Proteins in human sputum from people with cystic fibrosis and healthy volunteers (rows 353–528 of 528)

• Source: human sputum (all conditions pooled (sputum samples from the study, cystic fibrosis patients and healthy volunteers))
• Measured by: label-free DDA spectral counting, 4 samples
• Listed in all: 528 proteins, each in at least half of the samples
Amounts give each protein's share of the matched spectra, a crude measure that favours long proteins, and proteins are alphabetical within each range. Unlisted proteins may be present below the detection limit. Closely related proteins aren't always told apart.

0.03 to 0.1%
• A2ML1 – Alpha-2-macroglobulin-like protein 1 [A8K2U0]
• AKR1C1 – Aldo-keto reductase family 1 member C1 [Q04828]
• ANXA11 – Annexin A11 [P50995]
• CD177 – CD177 antigen [Q8N6Q3]
• CEACAM5 – Cell adhesion molecule CEACAM5 [P06731]
• CEACAM6 – Cell adhesion molecule CEACAM6 [P40199]
• CEACAM8 – Cell adhesion molecule CEACAM8 [P31997]
• CHIT1 – Chitotriosidase-1 [Q13231]
• COPG2 – Coatomer subunit gamma-2 [Q9UBF2]
• CORO1C – Coronin-1C [Q9ULV4]
• CYBB – NADPH oxidase 2 [P04839]
• DDT – D-dopachrome decarboxylase [P30046]
• DPYSL2 – Dihydropyrimidinase-related protein 2 [Q16555]
• EEF1B2 – Elongation factor 1-beta [P24534]
• EFEMP1 – EGF-containing fibulin-like extracellular matrix protein 1 [Q12805]
• FAH – Fumarylacetoacetase [P16930]
• FKBP1A – Peptidyl-prolyl cis-trans isomerase FKBP1A [P62942]
• FOLR1 – Folate receptor alpha [P15328]
• GALNS – N-acetylgalactosamine-6-sulfatase [P34059]
• GNAI2 – Guanine nucleotide-binding protein G(i) subunit alpha-2 [P04899]
• GPX1 – Glutathione peroxidase 1 [P07203]
• HK3 – Hexokinase-3 [P52790]
• HSPA5 – Endoplasmic reticulum chaperone BiP [P11021]
• HSPE1 – 10 kDa heat shock protein, mitochondrial [P61604]
• IGHV1-3 – Immunoglobulin heavy variable 1-3 [A0A0C4DH29]
• IGHV2-26 – Immunoglobulin heavy variable 2-26 [A0A0B4J1V2]
• IGKV1-27 – Immunoglobulin kappa variable 1-27 [A0A075B6S5]
• IGKV2D-24 – Probable non-functional immunoglobulin kappa variable 2D-24 [A0A075B6R9]
• IGKV2D-30 – Immunoglobulin kappa variable 2D-30 [A0A075B6S6]
• IGKV3D-11 – Immunoglobulin kappa variable 3D-11 [A0A0A0MRZ8]
• IGKV3D-15 – Immunoglobulin kappa variable 3D-15 [A0A087WSY6]
• IGLV3-10 – Immunoglobulin lambda variable 3-10 [A0A075B6K4]
• IGLV8-61 – Immunoglobulin lambda variable 8-61 [A0A075B6I0]
• KRT19 – Keratin, type I cytoskeletal 19 [P08727]
• LAP3 – Cytosol aminopeptidase [P28838]
• MDH2 – Malate dehydrogenase, mitochondrial [P40926]
• MYL12A – Myosin regulatory light chain 12A [P19105]
• NHERF1 – Na(+)/H(+) exchange regulatory cofactor NHE-RF1 [O14745]
• NPEPPS – Puromycin-sensitive aminopeptidase [P55786]
• NUCB1 – Nucleobindin-1 [Q02818]
• P0DOX3 – Immunoglobulin delta heavy chain
• PAM – Peptidyl-glycine alpha-amidating monooxygenase [P19021]
• PLEC – Plectin [Q15149]
• PLEK – Pleckstrin [P08567]
• PPP1CA – Serine/threonine-protein phosphatase PP1-alpha catalytic subunit [P62136]
• PRDX3 – Thioredoxin-dependent peroxide reductase, mitochondrial [P30048]
• PSMA3 – Proteasome subunit alpha type-3 [P25788]
• PSMA5 – Proteasome subunit alpha type-5 [P28066]
• PSMB8 – Proteasome subunit beta type-8 [P28062]
• PSME1 – Proteasome activator complex subunit 1 [Q06323]
• RAB11B – Ras-related protein Rab-11B [Q15907]
• RPSA – Small ribosomal subunit protein uS2 [P08865]
• SFTPA1 – Pulmonary surfactant-associated protein A1 [Q8IWL2]
• SRSF3 – Serine/arginine-rich splicing factor 3 [P84103]
• TFF1 – Trefoil factor 1 [P04155]
• TPM3 – Tropomyosin alpha-3 chain [P06753]
• VTN – Vitronectin [P04004]
• YES1 – Tyrosine-protein kinase Yes [P07947]
• YWHAG – 14-3-3 protein gamma [P61981]

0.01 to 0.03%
• ABRACL – Costars family protein ABRACL [Q9P1F3]
• ACLY – ATP-citrate synthase [P53396]
• ACO1 – Cytoplasmic aconitate hydratase [P21399]
• AGT – Angiotensinogen [P01019]
• AHNAK – Neuroblast differentiation-associated protein AHNAK [Q09666]
• AKR1B1 – Aldo-keto reductase family 1 member B1 [P15121]
• ALOX5 – Polyunsaturated fatty acid 5-lipoxygenase [P09917]
• ANP32A – Acidic leucine-rich nuclear phosphoprotein 32 family member A [P39687]
• APOA2 – Apolipoprotein A-II [P02652]
• APOH – Beta-2-glycoprotein 1 [P02749]
• ARCN1 – Coatomer subunit delta [P48444]
• ATP6V1A – V-type proton ATPase catalytic subunit A [P38606]
• ATP6V1B2 – V-type proton ATPase subunit B, brain isoform [P21281]
• ATP6V1G1 – V-type proton ATPase subunit G 1 [O75348]
• CA2 – Carbonic anhydrase 2 [P00918]
• CANX – Calnexin [P27824]
• CAST – Calpastatin [P20810]
• CCT2 – T-complex protein 1 subunit beta [P78371]
• CCT4 – T-complex protein 1 subunit delta [P50991]
• CCT7 – T-complex protein 1 subunit eta [Q99832]
• CD55 – Complement decay-accelerating factor [P08174]
• CMPK1 – UMP-CMP kinase [P30085]
• CNN2 – Calponin-2 [Q99439]
• CPVL – Probable serine carboxypeptidase CPVL [Q9H3G5]
• CRNN – Cornulin [Q9UBG3]
• DBNL – Drebrin-like protein [Q9UJU6]
• ECM1 – Extracellular matrix protein 1 [Q16610]
• EEF1D – Elongation factor 1-delta [P29692]
• EEF1G – Elongation factor 1-gamma [P26641]
• EIF4A1 – Eukaryotic initiation factor 4A-I [P60842]
• EIF5A – Eukaryotic translation initiation factor 5A-1 [P63241]
• ERAP1 – Endoplasmic reticulum aminopeptidase 1 [Q9NZ08]
• ERP29 – Endoplasmic reticulum resident protein 29 [P30040]
• FABP3 – Fatty acid-binding protein, heart [P05413]
• FAM3D – Protein FAM3D [Q96BQ1]
• FCGR3B – Low affinity immunoglobulin gamma Fc region receptor III-B [O75015]
• FERMT3 – Fermitin family homolog 3 [Q86UX7]
• FUCA1 – Tissue alpha-L-fucosidase [P04066]
• FUT3 – 3-galactosyl-N-acetylglucosaminide 4-alpha-L-fucosyltransferase FUT3 [P21217]
• GDI1 – Rab GDP dissociation inhibitor alpha [P31150]
• GGH – Gamma-glutamyl hydrolase [Q92820]
• GLIPR2 – Golgi-associated plant pathogenesis-related protein 1 [Q9H4G4]
• GLO1 – Lactoylglutathione lyase [Q04760]
• GM2A – Ganglioside GM2 activator [P17900]
• GNS – N-acetylglucosamine-6-sulfatase [P15586]
• GPNMB – Transmembrane glycoprotein NMB [Q14956]
• GRB2 – Growth factor receptor-bound protein 2 [P62993]
• GYG1 – Glycogenin-1 [P46976]
• H2BC26 – Histone H2B type 3-B [Q8N257]
• HCLS1 – Hematopoietic lineage cell-specific protein [P14317]
• HEBP2 – Heme-binding protein 2 [Q9Y5Z4]
• HEXB – Beta-hexosaminidase subunit beta [P07686]
• HNRNPA3 – Heterogeneous nuclear ribonucleoprotein A3 [P51991]
• HNRNPM – Heterogeneous nuclear ribonucleoprotein M [P52272]
• HPRT1 – Hypoxanthine-guanine phosphoribosyltransferase [P00492]
• HSPA4 – Heat shock 70 kDa protein 4 [P34932]
• IGFBP7 – Insulin-like growth factor-binding protein 7 [Q16270]
• IGHG4 – Immunoglobulin heavy constant gamma 4 [P01861]
• IGHV1-18 – Immunoglobulin heavy variable 1-18 [A0A0C4DH31]
• IGHV3-43D – Immunoglobulin heavy variable 3-43D [P0DP04]
• IGKV1-6 – Immunoglobulin kappa variable 1-6 [A0A0C4DH72]
• IGLV1-40 – Immunoglobulin lambda variable 1-40 [P01703]
• IGLV3-19 – Immunoglobulin lambda variable 3-19 [P01714]
• IGLV7-46 – Immunoglobulin lambda variable 7-46 [A0A075B6I9]
• IGLV9-49 – Immunoglobulin lambda variable 9-49 [A0A0B4J1Y8]
• IL1RN – Interleukin-1 receptor antagonist protein [P18510]
• ITLN1 – Intelectin-1 [Q8WWA0]
• KCTD12 – BTB/POZ domain-containing protein KCTD12 [Q96CX2]
• KNG1 – Kininogen-1 [P01042]
• LACRT – Extracellular glycoprotein lacritin [Q9GZZ8]
• LASP1 – LIM and SH3 domain protein 1 [Q14847]
• MARCKS – Myristoylated alanine-rich C-kinase substrate [P29966]
• NCF1B – Putative neutrophil cytosol factor 1B [A6NI72]
• NCF4 – Neutrophil cytosol factor 4 [Q15080]
• NCL – Nucleolin [P19338]
• OSTF1 – Osteoclast-stimulating factor 1 [Q92882]
• PABPC1 – Polyadenylate-binding protein 1 [P11940]
• PAFAH1B2 – Platelet-activating factor acetylhydrolase IB subunit alpha2 [P68402]
• PCBP1 – Poly(rC)-binding protein 1 [Q15365]
• PDCD6IP – Programmed cell death 6-interacting protein [Q8WUM4]
• PDIA4 – Protein disulfide-isomerase A4 [P13667]
• PDIA6 – Protein disulfide-isomerase A6 [Q15084]
• PDLIM1 – PDZ and LIM domain protein 1 [O00151]
• PGM2 – Phosphopentomutase [Q96G03]
• PLTP – Phospholipid transfer protein [P55058]
• PPP2CA – Serine/threonine-protein phosphatase 2A catalytic subunit alpha isoform [P67775]
• PRDX2 – Peroxiredoxin-2 [P32119]
• PSCA – Prostate stem cell antigen [O43653]
• PSMB4 – Proteasome subunit beta type-4 [P28070]
• PSMB9 – Proteasome subunit beta type-9 [P28065]
• PTGES3 – Prostaglandin E synthase 3 [Q15185]
• PTPN6 – Tyrosine-protein phosphatase non-receptor type 6 [P29350]
• RAB5A – Ras-related protein Rab-5A [P20339]
• RACK1 – Small ribosomal subunit protein RACK1 [P63244]
• RMDN3 – Regulator of microtubule dynamics protein 3 [Q96TC7]
• RNASE4 – Ribonuclease 4 [P34096]
• RNPEP – Aminopeptidase B [Q9H4A4]
• RPL12 – Large ribosomal subunit protein uL11 [P30050]
• RPLP0P6 – Putative ribosomal protein uL10-like [Q8NHW5]
• RPS12 – Small ribosomal subunit protein eS12 [P25398]
• RTN4 – Reticulon-4 [Q9NQC3]
• SCGB2A1 – Mammaglobin-B [O75556]
• SCGB3A1 – Secretoglobin family 3A member 1 [Q96QR1]
• SPTAN1 – Spectrin alpha chain, non-erythrocytic 1 [Q13813]
• SRI – Sorcin [P30626]
• ST13P4 – Putative protein FAM10A4 [Q8IZP2]
• STMN1 – Stathmin [P16949]
• TMC5 – Transmembrane channel-like protein 5 [Q6UXY8]
• TPP1 – Tripeptidyl-peptidase 1 [O14773]
• TPT1 – Translationally-controlled tumor protein [P13693]
• TUBB – Tubulin beta chain [P07437]
• UBE2L3 – Ubiquitin-conjugating enzyme E2 L3 [P68036]
• UGP2 – UTP--glucose-1-phosphate uridylyltransferase [Q16851]
• VPS29 – Vacuolar protein sorting-associated protein 29 [Q9UBQ0]
• VPS35 – Vacuolar protein sorting-associated protein 35 [Q96QK1]
• XRCC6 – X-ray repair cross-complementing protein 6 [P12956]
• YWHAQ – 14-3-3 protein theta [P27348]